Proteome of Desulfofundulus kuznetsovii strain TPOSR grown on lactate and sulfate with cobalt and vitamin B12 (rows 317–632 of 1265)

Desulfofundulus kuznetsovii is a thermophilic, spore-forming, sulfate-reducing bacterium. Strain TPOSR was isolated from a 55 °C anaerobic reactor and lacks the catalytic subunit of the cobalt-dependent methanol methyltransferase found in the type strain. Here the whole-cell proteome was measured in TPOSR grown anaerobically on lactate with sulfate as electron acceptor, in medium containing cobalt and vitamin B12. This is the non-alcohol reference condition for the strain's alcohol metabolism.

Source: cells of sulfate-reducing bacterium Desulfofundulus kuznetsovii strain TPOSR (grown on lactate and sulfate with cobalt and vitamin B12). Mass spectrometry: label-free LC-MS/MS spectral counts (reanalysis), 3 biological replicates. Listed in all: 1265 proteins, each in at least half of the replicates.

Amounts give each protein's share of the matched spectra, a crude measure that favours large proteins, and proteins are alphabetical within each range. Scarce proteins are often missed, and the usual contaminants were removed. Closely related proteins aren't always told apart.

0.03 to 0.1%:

| Gene | Accession | Protein |
| --- | --- | --- |
| accD | A0A1M6K740 | Acetyl-coenzyme A carboxylase carboxyl transferase subunit beta |
| acsA | A0A1M6ANU2 | Acetyl-coenzyme A synthetase |
| ade | A0A1M6IH43 | Adenine deaminase |
| ahcY | A0A1M6EJK1 | Adenosylhomocysteinase |
| apt | A0A1M6LXN9 | Adenine phosphoribosyltransferase |
| argB | A0A1M6J1V5 | Acetylglutamate kinase |
| argC | A0A1M6J209 | N-acetyl-gamma-glutamyl-phosphate reductase |
| argH | A0A1M6E606 | Argininosuccinate lyase |
| aroA | A0A1M6HH97 | 3-phosphoshikimate 1-carboxyvinyltransferase |
| aroC | A0A1M6GF16 | Chorismate synthase |
| aroK | A0A1M6GF53 | Shikimate kinase |
| asd | A0A1M6B6U7 | Aspartate-semialdehyde dehydrogenase |
| atpH | A0A1M6HNW3 | ATP synthase subunit delta |
| carA | A0A1M6BSX3 | Carbamoyl phosphate synthase small chain |
| carB | A0A1M6J1Q2 | Carbamoyl phosphate synthase large chain |
| cas7b | A0A6N7ITF1 | Type I-B CRISPR-associated protein Cas7/Csh2 |
| cbiA | A0A1M6DAQ9 | Cobyrinate a,c-diamide synthase |
| cheD | A0A1M6FV54 | Probable chemoreceptor glutamine deamidase CheD |
| cobQ | A0A1M6B9Z4 | Cobyric acid synthase |
| dapF | A0A1M6BQT5 | Diaminopimelate epimerase |
| ddl | A0A1M6G5H6 | D-alanine--D-alanine ligase |
| disA | A0A1M6MKQ6 | DNA integrity scanning protein DisA |
| dmpG | A0A6N7IRD1 | 4-hydroxy-2-oxovalerate aldolase |
| dnaG | A0A1M6A5H1 | DNA primase |
| dnaJ | A0A1M6AB14 | Chaperone protein DnaJ |
| dsrA | A0A6N7IRH1 | Dissimilatory-type sulfite reductase subunit alpha |
| dsrB | A0A6N7IRC3 | Dissimilatory-type sulfite reductase subunit beta |
| efp | A0A1M6GIG3 | Elongation factor P |
| era | A0A1M6A856 | GTPase Era |
| fabH | A0A1M6ELZ2 | Beta-ketoacyl-[acyl-carrier-protein] synthase III |
| flgK | A0A1M6K404 | Flagellar hook-associated protein 1 |
| folE | A0A1M6DG92 | GTP cyclohydrolase 1 |
| ftsA | A0A1M6CEA1 | Cell division protein FtsA |
| ftsY | A0A1M6EKG7 | Signal recognition particle receptor FtsY |
| GFC01_00115 | A0A6N7IL58 | Formate dehydrogenase subunit alpha |
| GFC01_00345 | A0A6N7IM54 | DctP family TRAP transporter solute-binding subunit |
| GFC01_00380 | A0A6N7ILA7 | Aldehyde ferredoxin oxidoreductase |
| GFC01_00415 | A0A6N7ILB3 | Molybdopterin molybdenumtransferase |
| GFC01_03005 | A0A6N7IMN8 | DUF2148 domain-containing protein |
| GFC01_11550 | A0A6N7ITJ9 | Electron transfer flavoprotein subunit alpha |
| GFC01_11555 | A0A6N7IS37 | Electron transfer flavoprotein small subunit |
| GFC01_11715 | A0A6N7IS66 | L-lactate oxidase |
| GFC01_12465 | A0A6N7ISM0 | 4Fe-4S dicluster domain-containing protein |
| GFC01_14550 | A0A6N7IVI6 | CBS domain-containing protein |
| GFC01_14830 | A0A6N7IUC8 | O-acetyl-ADP-ribose deacetylase |
| GFC01_15735 | A0A6N7IUB7 | Glycyl radical protein |
| GFC01_16190 | A0A6N7IW49 | NGG1p interacting factor NIF3 |
| glmM | A0A1M6E4G1 | Phosphoglucosamine mutase |
| glmU | A0A1M6CUI8 | Bifunctional protein GlmU |
| gltX | A0A1M6G3F8 | Glutamate--tRNA ligase |
| glyQ | A0A1M6A5V3 | Glycine--tRNA ligase alpha subunit |
| gpmI | A0A1M6C4R3 | 2,3-bisphosphoglycerate-independent phosphoglycerate mutase |
| greA | A0A1M6JXJ7 | Transcription elongation factor GreA |
| hcp | A0A1M6IQ41 | Hydroxylamine reductase |
| hemA | A0A1M6L6Y1 | Glutamyl-tRNA reductase |
| hisF | A0A1M6IUI9 | Imidazole glycerol phosphate synthase subunit HisF |
| hisS | A0A1M6IEE6 | Histidine--tRNA ligase |
| htpX | A0A1M6MHD0 | Protease HtpX homolog |
| ilvE | A0A1M6E5K7 | Branched-chain-amino-acid aminotransferase |
| infA | A0A1M6GA34 | Translation initiation factor IF-1 |
| iscS | A0A1M6IDC8 | Cysteine desulfurase IscS |
| ispDF | A0A1M6G339 | Bifunctional enzyme IspD/IspF |
| ispG | A0A1M6B485 | 4-hydroxy-3-methylbut-2-en-1-yl diphosphate synthase (flavodoxin) |
| lepA | A0A1M6ABP5 | Elongation factor 4 |
| lexA | A0A1M6BKH9 | LexA repressor |
| lysA | A0A1M6HEM3 | Diaminopimelate decarboxylase |
| lysS | A0A1M6JXT7 | Lysine--tRNA ligase |
| map | A0A1M6G9T3 | Methionine aminopeptidase |
| mcsB | A0A1M6JZ25 | Protein-arginine kinase |
| miaB | A0A1M6BN26 | tRNA-2-methylthio-N(6)-dimethylallyladenosine synthase |
| mnmE | A0A1M6D2D5 | tRNA modification GTPase MnmE |
| mqnC | A0A1M6J5X2 | Cyclic dehypoxanthine futalosine synthase |
| mqnE | A0A1M6J679 | Aminodeoxyfutalosine synthase |
| mreB | A0A1M6HPR8 | Cell shape-determining protein MreB |
| mtaD | A0A1M6EJ89 | 5-methylthioadenosine/S-adenosylhomocysteine deaminase |
| murD | A0A1M6CCH0 | UDP-N-acetylmuramoylalanine--D-glutamate ligase |
| murE | A0A1M6CC27 | UDP-N-acetylmuramoyl-L-alanyl-D-glutamate--2,6-diaminopimelate ligase |
| mutS2 | A0A1M6F579 | Endonuclease MutS2 |
| nadD | A0A1M6FHK6 | Probable nicotinate-nucleotide adenylyltransferase |
| nifV | A0A6N7IQ17 | Homocitrate synthase |
| nusB | A0A1M6I593 | Transcription antitermination protein NusB |
| nusG | A0A1M6LZQ8 | Transcription termination/antitermination protein NusG |
| panC | A0A1M6DZG7 | Pantothenate synthetase |
| plsX | A0A1M6ELE4 | Phosphate acyltransferase |
| priA | A0A1M6BQB5 | Replication restart protein PriA |
| proC | A0A1M6CFV4 | Pyrroline-5-carboxylate reductase |
| proS | A0A1M6B4B7 | Proline--tRNA ligase |
| purM | A0A1M6IVA6 | Phosphoribosylformylglycinamidine cyclo-ligase |
| purQ | A0A1M6J4J2 | Phosphoribosylformylglycinamidine synthase subunit PurQ |
| pyrC | A0A1M6BSX6 | Dihydroorotase |
| pyrE | A0A1M6BSU9 | Orotate phosphoribosyltransferase |
| queA | A0A1M6H7H7 | S-adenosylmethionine:tRNA ribosyltransferase-isomerase |
| rbfA | A0A1M6B4Y1 | Ribosome-binding factor A |
| recR | A0A1M6HTX5 | Recombination protein RecR |
| rplK | A0A1M6LZB5 | Large ribosomal subunit protein uL11 |
| rplO | A0A1M6G9G5 | Large ribosomal subunit protein uL15 |
| rplR | A0A1M6G9C2 | Large ribosomal subunit protein uL18 |
| rplT | A0A1M6F744 | Large ribosomal subunit protein bL20 |
| rplU | A0A1M6FIA6 | Large ribosomal subunit protein bL21 |
| rpmB | A0A1M6KG55 | Large ribosomal subunit protein bL28 |
| rpmD | A0A1M6G9H4 | Large ribosomal subunit protein uL30 |
| rpmG | A0A1M6LZV6 | Large ribosomal subunit protein bL33 |
| rpoZ | A0A1M6BQE5 | DNA-directed RNA polymerase subunit omega |
| rpsK | A0A6N7IMV1 | Small ribosomal subunit protein uS11 |
| rpsR | A0A1M6D4E3 | Small ribosomal subunit protein bS18 |
| rpsU | A0A1M6AAJ8 | Small ribosomal subunit protein bS21 |
| rpsZ | A0A1M6G9B6 | Small ribosomal subunit protein uS14 |
| rqcH | A0A1M6BR34 | Rqc2 homolog RqcH |
| SAMN02745219_00050 | A0A1M6A967 | Cytidine deaminase |
| SAMN02745219_00085 | A0A1M6AB89 | Chaperonin GroEL (HSP60 family) |
| SAMN02745219_00097 | A0A1M6ACL8 | MOSC domain-containing protein |
| SAMN02745219_00114 | A0A1M6AEU4 | UPF0210 protein SAMN02745219_00114 |
| SAMN02745219_00146 | A0A1M6AHI6 | Probable membrane transporter protein |
| SAMN02745219_00154 | A0A1M6AI09 | Trehalose synthase (ADP-glucose) |
| SAMN02745219_00166 | A0A1M6AJ47 | Cell division protein FtsA |
| SAMN02745219_00169 | A0A1M6AJB6 | Methyl-accepting chemotaxis protein (MCP) signalling domain-containing protein |
| SAMN02745219_00175 | A0A1M6AJZ1 | Rhodanese-related sulfurtransferase |
| SAMN02745219_00192 | A0A1M6ALH5 | NADH dehydrogenase |
| SAMN02745219_00226 | A0A1M6API0 | Indolepyruvate ferredoxin oxidoreductase beta subunit |
| SAMN02745219_00240 | A0A1M6AQN3 | Secondary thiamine-phosphate synthase enzyme |
| SAMN02745219_00273 | A0A1M6B1D6 | histidine kinase |
| SAMN02745219_00284 | A0A1M6B2G6 | NADPH-dependent glutamate synthase beta chain |
| SAMN02745219_00297 | A0A1M6B3Q4 | Zinc metalloprotease |
| SAMN02745219_00309 | A0A1M6B4V9 | Phosphoesterase RecJ domain-containing protein |
| SAMN02745219_00311 | A0A1M6B508 | Riboflavin biosynthesis protein |
| SAMN02745219_00325 | A0A1M6B6H7 | Aspartokinase |
| SAMN02745219_00335 | A0A1M6B7G7 | L-lactate dehydrogenase complex protein LldG |
| SAMN02745219_00355 | A0A1M6B9D4 | Aminotransferase |
| SAMN02745219_00374 | A0A1M6BB59 | DNA segregation ATPase FtsK/SpoIIIE, S-DNA-T family |
| SAMN02745219_00380 | A0A1M6BBU5 | Acetyltransferase |
| SAMN02745219_00415 | A0A1M6BJZ0 | Glutaconyl-CoA decarboxylase |
| SAMN02745219_00423 | A0A1M6BK65 | Fumarate hydratase subunit beta |
| SAMN02745219_00433 | A0A1M6BKV7 | Citryl-CoA synthetase large subunit |
| SAMN02745219_00449 | A0A1M6BMN4 | Acetoin utilization deacetylase AcuC |
| SAMN02745219_00450 | A0A1M6BMS4 | N-methylhydantoinase A/oxoprolinase/acetone carboxylase, beta subunit |
| SAMN02745219_00453 | A0A1M6BMU0 | Cell fate regulator YlbF, YheA/YmcA/DUF963 family (Controls sporulation, competence, biofilm development) |
| SAMN02745219_00454 | A0A1M6BNC2 | Predicted ATPase of the ABC class |
| SAMN02745219_00455 | A0A1M6BNE9 | Chemotaxis protein CheW |
| SAMN02745219_00459 | A0A1M6BP58 | non-specific serine/threonine protein kinase |
| SAMN02745219_00489 | A0A1M6BS08 | Alanine dehydrogenase |
| SAMN02745219_00584 | A0A1M6C3N7 | Bifunctional phosphoglucose/phosphomannose isomerase |
| SAMN02745219_00585 | A0A1M6C3S6 | UPF0042 nucleotide-binding protein |
| SAMN02745219_00589 | A0A1M6C491 | RNA polymerase, sigma 54 subunit, RpoN/SigL |
| SAMN02745219_00613 | A0A1M6CA25 | Long-chain acyl-CoA synthetase |
| SAMN02745219_00622 | A0A1M6CBN9 | Fur family transcriptional regulator, ferric uptake regulator |
| SAMN02745219_00658 | A0A1M6CFG6 | Metallo-beta-lactamase family protein |
| SAMN02745219_00660 | A0A1M6CG43 | Stage 0 sporulation protein A homolog |
| SAMN02745219_00716 | A0A1M6CPJ4 | Adenine-specific DNA methylase, contains a Zn-ribbon domain |
| SAMN02745219_00720 | A0A1M6CQV4 | Hydrophobic/amphiphilic exporter-1, HAE1 family |
| SAMN02745219_00732 | A0A1M6CRB7 | Iron complex transport system substrate-binding protein |
| SAMN02745219_00746 | A0A1M6CSI7 | Tetratricopeptide repeat-containing protein |
| SAMN02745219_00780 | A0A1M6CWV7 | Malate/lactate/ureidoglycolate dehydrogenase, LDH2 family |
| SAMN02745219_00790 | A0A1M6D1N4 | DUF370 domain-containing protein |
| SAMN02745219_00795 | A0A1M6D253 | YidC/Oxa1 family membrane protein insertase |
| SAMN02745219_00802 | A0A1M6D2X2 | Homing endonuclease LAGLIDADG domain-containing protein |
| SAMN02745219_00808 | A0A1M6D3I5 | M18 family aminopeptidase |
| SAMN02745219_00817 | A0A1M6D3Z8 | endopeptidase La |
| SAMN02745219_00818 | A0A1M6D4N8 | Replicative DNA helicase |
| SAMN02745219_00819 | A0A1M6D481 | FAD-dependent protein C-terminal domain-containing protein |
| SAMN02745219_00843 | A0A1M6D6L2 | DNA binding domain-containing protein, excisionase family |
| SAMN02745219_00863 | A0A1M6D8U4 | CBS domain-containing protein |
| SAMN02745219_00919 | A0A1M6DHM5 | Heterodisulfide reductase subunit A |
| SAMN02745219_00922 | A0A1M6DI86 | Heterodisulfide reductase subunit C |
| SAMN02745219_00931 | A0A1M6DIX7 | LAO/AO transport system kinase |
| SAMN02745219_00950 | A0A1M6DKQ3 | Cobalt-precorrin 3 C17-methyltransferase |
| SAMN02745219_00952 | A0A1M6DL96 | Cobalt-precorrin 4 C11-methyltransferase |
| SAMN02745219_00958 | A0A1M6DKZ2 | Replicative DNA helicase loader DnaI |
| SAMN02745219_00966 | A0A1M6DMG7 | F420-non-reducing hydrogenase subunit D |
| SAMN02745219_00977 | A0A1M6DMW6 | CO-methylating acetyl-CoA synthase corrinoid iron-sulfur protein small subunit /acetyl-CoA decarbonylase/synthase delta subunit |
| SAMN02745219_00978 | A0A1M6DN92 | CO dehydrogenase maturation factor |
| SAMN02745219_00991 | A0A1M6DNX5 | 3'-phosphate/5'-hydroxy nucleic acid ligase |
| SAMN02745219_01012 | A0A1M6DV47 | Tetrapyrrole methylase family protein / MazG family protein |
| SAMN02745219_01041 | A0A1M6DXP1 | S1 RNA binding domain protein |
| SAMN02745219_01049 | A0A1M6DY21 | UPF0251 protein SAMN02745219_01049 |
| SAMN02745219_01051 | A0A1M6DY68 | Dihydropteroate synthase |
| SAMN02745219_01070 | A0A1M6DZC1 | Predicted oxidoreductase, contains short-chain dehydrogenase (SDR) and DUF2520 domains |
| SAMN02745219_01075 | A0A1M6DZP8 | L-aspartate oxidase |
| SAMN02745219_01077 | A0A1M6E072 | Transcriptional regulator, GntR family |
| SAMN02745219_01101 | A0A1M6E5D1 | Acetolactate synthase |
| SAMN02745219_01154 | A0A1M6E987 | PurE domain-containing protein |
| SAMN02745219_01158 | A0A1M6EA87 | Aldehyde:ferredoxin oxidoreductase |
| SAMN02745219_01232 | A0A1M6EKQ5 | 3-oxoacyl-[acyl-carrier-protein] synthase 2 |
| SAMN02745219_01236 | A0A1M6EL38 | Probable nitronate monooxygenase |
| SAMN02745219_01259 | A0A1M6ENG3 | Iron-only hydrogenase maturation protein HydG |
| SAMN02745219_01296 | A0A1M6EVK8 | dTDP-glucose 4,6-dehydratase |
| SAMN02745219_01301 | A0A1M6EVT3 | non-specific serine/threonine protein kinase |
| SAMN02745219_01302 | A0A1M6EW85 | Diguanylate cyclase (GGDEF) domain-containing protein |
| SAMN02745219_01309 | A0A1M6EWU7 | RsbT co-antagonist protein RsbR |
| SAMN02745219_01370 | A0A1M6F5E0 | Putative protease |
| SAMN02745219_01385 | A0A1M6F708 | Trk system potassium uptake protein TrkA |
| SAMN02745219_01399 | A0A1M6F877 | Alcohol dehydrogenase |
| SAMN02745219_01404 | A0A1M6F8R4 | Aldehyde:ferredoxin oxidoreductase |
| SAMN02745219_01408 | A0A1M6F9D0 | Acetaldehyde dehydrogenase |
| SAMN02745219_01412 | A0A1M6F9S6 | BFD-like [2Fe-2S] binding domain-containing protein |
| SAMN02745219_01473 | A0A1M6FHP0 | DNA-binding transcriptional regulator, LysR family |
| SAMN02745219_01483 | A0A1M6FIS1 | Radical SAM family uncharacterized protein |
| SAMN02745219_01513 | A0A1M6FQG8 | S-layer homology domain-containing protein |
| SAMN02745219_01524 | A0A1M6FRJ3 | Transposase |
| SAMN02745219_01537 | A0A1M6FSZ0 | Phosphomannomutase / phosphoglucomutase |
| SAMN02745219_01555 | A0A1M6FUH9 | Tetratricopeptide repeat-containing protein |
| SAMN02745219_01559 | A0A1M6FV12 | Stage 0 sporulation protein A homolog |
| SAMN02745219_01566 | A0A1M6FVL4 | C-di-GMP-binding flagellar brake protein YcgR, contains PilZNR and PilZ domains |
| SAMN02745219_01592 | A0A1M6FXZ9 | UDP-4-amino-4,6-dideoxy-N-acetyl-beta-L-altrosamine transaminase |
| SAMN02745219_01603 | A0A1M6G2L5 | Transcriptional regulator, CarD family |
| SAMN02745219_01617 | A0A1M6G3T9 | NADH-quinone oxidoreductase subunit F |
| SAMN02745219_01641 | A0A1M6G5Z1 | NADH-FMN oxidoreductase RutF, flavin reductase (DIM6/NTAB) family |
| SAMN02745219_01648 | A0A1M6G6F9 | phosphoenolpyruvate carboxykinase (ATP) |
| SAMN02745219_01719 | A0A1M6GFU5 | Twitching motility protein PilT |
| SAMN02745219_01742 | A0A1M6GI57 | PmbA protein |
| SAMN02745219_01764 | A0A1M6GK84 | Methyl-accepting chemotaxis protein |
| SAMN02745219_01776 | A0A1M6GLE0 | Biotin carboxylase |
| SAMN02745219_01777 | A0A1M6GLP0 | Uncharacterized conserved protein YloU, alkaline shock protein (Asp23) family |
| SAMN02745219_01778 | A0A1M6GLQ6 | Uncharacterized conserved protein YloU, alkaline shock protein (Asp23) family |
| SAMN02745219_01780 | A0A1M6GPV1 | Putative transposase |
| SAMN02745219_01822 | A0A1M6GT29 | Uncharacterized protein, PH0010 family/AmmeMemoRadiSam system protein A/AmmeMemoRadiSam system protein B |
| SAMN02745219_01929 | A0A1M6H7J4 | Preprotein translocase subunit YajC |
| SAMN02745219_01957 | A0A1M6HA41 | DNA helicase/exodeoxyribonuclease V, subunit B |
| SAMN02745219_01960 | A0A1M6HAC5 | Nuclease SbcCD subunit C |
| SAMN02745219_02006 | A0A1M6HG62 | Hut operon positive regulatory protein |
| SAMN02745219_02008 | A0A1M6HGA7 | Anthranilate synthase component 1 |
| SAMN02745219_02035 | A0A1M6HLA4 | Pyruvate-formate lyase-activating enzyme |
| SAMN02745219_02057 | A0A1M6HN15 | ParB-like catalytic effector domain-containing protein |
| SAMN02745219_02058 | A0A1M6HN96 | UDP-N-acetylglucosamine 2-epimerase (non-hydrolyzing) |
| SAMN02745219_02088 | A0A1M6HR69 | Looped-hinge helix DNA binding domain-containing protein, AbrB family |
| SAMN02745219_02095 | A0A1M6HTT2 | DNA-directed DNA polymerase |
| SAMN02745219_02096 | A0A1M6HTV7 | Nucleoid-associated protein SAMN02745219_02096 |
| SAMN02745219_02099 | A0A1M6HU19 | ATP synthase |
| SAMN02745219_02108 | A0A1M6HUS9 | Cell fate regulator YaaT, PSP1 superfamily (Controls sporulation, competence, biofilm development) |
| SAMN02745219_02116 | A0A1M6HV51 | Cob(I)alamin adenosyltransferase |
| SAMN02745219_02160 | A0A1M6I080 | DUF4351 domain-containing protein |
| SAMN02745219_02166 | A0A1M6I0K6 | Hydrophobic/amphiphilic exporter-1, HAE1 family |
| SAMN02745219_02167 | A0A1M6I130 | Biotin-lipoyl like |
| SAMN02745219_02174 | A0A1M6I145 | Uncharacterized protein |
| SAMN02745219_02181 | A0A1M6I1H1 | UTP--glucose-1-phosphate uridylyltransferase |
| SAMN02745219_02213 | A0A1M6I681 | Farnesyl diphosphate synthase |
| SAMN02745219_02221 | A0A1M6I6M8 | DNA repair protein RecN |
| SAMN02745219_02223 | A0A1M6I6U1 | Stage 0 sporulation protein A homolog |
| SAMN02745219_02225 | A0A1M6I6Y3 | Copper transport outer membrane protein, MctB |
| SAMN02745219_02231 | A0A1M6I7J2 | 2-oxoglutarate ferredoxin oxidoreductase subunit beta |
| SAMN02745219_02233 | A0A1M6I7I3 | Peptidase T-like protein |
| SAMN02745219_02245 | A0A1M6I8J6 | MinD superfamily P-loop ATPase, contains an inserted ferredoxin domain |
| SAMN02745219_02246 | A0A1M6I8J5 | MinD superfamily P-loop ATPase, contains an inserted ferredoxin domain |
| SAMN02745219_02247 | A0A1M6I8I4 | Iron-sulfur cluster carrier protein |
| SAMN02745219_02248 | A0A1M6I8T3 | Predicted Fe-Mo cluster-binding protein, NifX family |
| SAMN02745219_02249 | A0A1M6I8N6 | Nitrogen fixation protein NifU |
| SAMN02745219_02273 | A0A1M6ICU8 | Predicted transcriptional regulator with C-terminal CBS domains |
| SAMN02745219_02279 | A0A1M6ICR1 | Putative pre-16S rRNA nuclease |
| SAMN02745219_02295 | A0A1M6IDZ2 | Thioredoxin |
| SAMN02745219_02301 | A0A1M6IEE4 | acetate--CoA ligase |
| SAMN02745219_02347 | A0A1M6IJB3 | Putative pyruvate formate lyase activating enzyme |
| SAMN02745219_02383 | A0A1M6INZ1 | Uncharacterized protein YPO0396 |
| SAMN02745219_02392 | A0A1M6IPZ6 | Superfamily II DNA or RNA helicase, SNF2 family |
| SAMN02745219_02421 | A0A1M6IUB1 | ATP-dependent DNA helicase |
| SAMN02745219_02457 | A0A1M6IZA0 | Methyl-accepting chemotaxis sensory transducer with Cache sensor |
| SAMN02745219_02459 | A0A1M6IZG0 | Chromosome partition protein Smc |
| SAMN02745219_02470 | A0A1M6J027 | Benzoyl-CoA reductase/2-hydroxyglutaryl-CoA dehydratase subunit, BcrC/BadD/HgdB |
| SAMN02745219_02477 | A0A1M6J0P5 | Quinate 5-dehydrogenase |
| SAMN02745219_02478 | A0A1M6J0X3 | Phosphoenolpyruvate-protein phosphotransferase |
| SAMN02745219_02483 | A0A1M6J154 | Diguanylate cyclase (GGDEF) domain-containing protein |
| SAMN02745219_02510 | A0A1M6J5A2 | Ferrous iron transport protein B |
| SAMN02745219_02624 | A0A1M6JJN1 | Uncharacterized protein family (UPF0175) |
| SAMN02745219_02631 | A0A1M6JK57 | Glutamine synthetase |
| SAMN02745219_02645 | A0A1M6JLM3 | Imidazolonepropionase |
| SAMN02745219_02670 | A0A1M6JQM9 | PAS domain S-box-containing protein |
| SAMN02745219_02678 | A0A1M6JRC8 | Putative ABC transport system ATP-binding protein |
| SAMN02745219_02727 | A0A1M6JXE3 | Predicted amino acid dehydrogenase |
| SAMN02745219_02792 | A0A1M6K6F4 | Uncharacterized conserved protein, DUF39 family |
| SAMN02745219_02793 | A0A1M6K6D8 | 4Fe-4S dicluster domain-containing protein |
| SAMN02745219_02804 | A0A1M6K7D6 | DNA polymerase III subunit alpha |
| SAMN02745219_02805 | A0A1M6K7E9 | Fur family transcriptional regulator, peroxide stress response regulator |
| SAMN02745219_02828 | A0A1M6KAJ2 | Solute:Na+ symporter, SSS family |
| SAMN02745219_02846 | A0A1M6KCB1 | Fructose-bisphosphate aldolase, class II |
| SAMN02745219_02856 | A0A1M6KEN2 | 3-hydroxybutyryl-CoA dehydrogenase |
| SAMN02745219_02862 | A0A1M6KF00 | Uncharacterized protein |
| SAMN02745219_02865 | A0A1M6KF79 | Regulatory protein, gntR family |
| SAMN02745219_02873 | A0A1M6KG07 | Nicotinate phosphoribosyltransferase |
| SAMN02745219_02954 | A0A1M6KRE1 | Uncharacterized conserved protein, contains tandem ACT domains |
| SAMN02745219_02967 | A0A1M6KTR8 | Putrescine aminotransferase |
| SAMN02745219_03001 | A0A1M6KYL2 | Transcriptional regulator containing PAS, AAA-type ATPase, and DNA-binding Fis domains |
| SAMN02745219_03045 | A0A1M6L4C7 | Deoxyribonuclease-4 |
| SAMN02745219_03049 | A0A1M6L4I3 | Agmatinase |
| SAMN02745219_03062 | A0A1M6L5C9 | Quinone-modifying oxidoreductase subunit QmoC |
| SAMN02745219_03065 | A0A1M6L6T5 | precorrin-2 dehydrogenase |
| SAMN02745219_03068 | A0A1M6L736 | uroporphyrinogen-III C-methyltransferase |
| SAMN02745219_03088 | A0A1M6L940 | 2Fe-2S iron-sulfur cluster binding domain-containing protein |
| SAMN02745219_03170 | A0A1M6LK93 | CoA-substrate-specific enzyme activase, putative |
| SAMN02745219_03175 | A0A1M6LKP3 | DUF3786 domain-containing protein |
| SAMN02745219_03240 | A0A1M6LTJ8 | Rubredoxin-like domain-containing protein |
| SAMN02745219_03253 | A0A1M6LVR9 | Molybdopterin oxidoreductase Fe4S4 domain-containing protein |
| SAMN02745219_03255 | A0A1M6LVU2 | NADH-quinone oxidoreductase subunit E |
| SAMN02745219_03269 | A0A1M6LXP3 | Single-stranded-DNA-specific exonuclease RecJ |
| SAMN02745219_03271 | A0A1M6LXS8 | GTP diphosphokinase |
| SAMN02745219_03294 | A0A1M6M178 | Heterodisulfide reductase subunit A |
| SAMN02745219_03345 | A0A1M6M783 | Phosphomethylpyrimidine synthase |
| SAMN02745219_03348 | A0A1M6M6W0 | Radical SAM superfamily enzyme YgiQ, UPF0313 family |
| SAMN02745219_03390 | A0A1M6MBR5 | PAS domain S-box-containing protein/diguanylate cyclase (GGDEF) domain-containing protein |
| SAMN02745219_03400 | A0A1M6MCQ2 | Homoserine dehydrogenase |
| SAMN02745219_03404 | A0A1M6MDG4 | Uncharacterized 2Fe-2 and 4Fe-4S clusters-containing protein, contains DUF4445 domain |
| SAMN02745219_03434 | A0A1M6MHR5 | Do/DeqQ family serine protease |
| SAMN02745219_03488 | A0A1M6MNP8 | Antitoxin |
| SAMN02745219_03494 | A0A1M6MPL8 | Uncharacterized protein |
| SAMN02745219_03519 | A0A1M6MT38 | SEC-C motif-containing protein |
| SAMN02745219_03545 | A0A1M6MWH4 | 4Fe-4S dicluster domain-containing protein |
| secD | A0A1M6H7R8 | Protein translocase subunit SecD |
| secE | A0A1M6LZT0 | Protein translocase subunit SecE |
| smpB | A0A1M6C5Y5 | SsrA-binding protein |
| spoVG | A0A1M6CUM7 | Putative septation protein SpoVG |
| ssb | A0A6N7IU33 | Single-stranded DNA-binding protein |
| sucD | A0A1M6BJV2 | Succinate--CoA ligase |
| tgt | A0A1M6H7G1 | Queuine tRNA-ribosyltransferase |
| thiE | A0A1M6JLT5 | Thiamine-phosphate synthase |
| tilS | A0A1M6DXX4 | tRNA(Ile)-lysidine synthase |
| tpiA | A0A1M6C4Q7 | Triosephosphate isomerase |
| trpC | A0A1M6HGS7 | Indole-3-glycerol phosphate synthase |
| tsaD | A0A1M6KR61 | tRNA N6-adenosine threonylcarbamoyltransferase |
| uvrC | A0A1M6C3B0 | UvrABC system protein C |